accD Acetyl-coenzyme A carboxylase carboxyl transferase subunit beta, chloroplastic in Glycine max

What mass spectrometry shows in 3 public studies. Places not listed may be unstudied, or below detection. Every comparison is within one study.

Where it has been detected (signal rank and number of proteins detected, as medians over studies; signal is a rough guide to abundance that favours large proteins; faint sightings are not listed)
- root — #2100 of 5500 (1 study)
- leaf — #3000 of 7200 (1 study)
- seed — #2400 of 3500 (1 study)